MCO15.13 (glucan endo-1,3-beta-D-glucosidase), Arabidopsis thaliana

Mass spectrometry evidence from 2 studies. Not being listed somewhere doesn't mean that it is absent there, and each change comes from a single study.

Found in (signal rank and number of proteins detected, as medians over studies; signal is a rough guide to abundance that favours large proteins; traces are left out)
• leaf trichomes  rank 380 of 940 (1 study)
• whole plant  rank 6900 of 10000 (1 study)

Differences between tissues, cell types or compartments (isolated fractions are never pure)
• purified trichomes vs trichome-depleted leaf [Arabidopsis thaliana]: quantified only in Purified trichomes (n=4)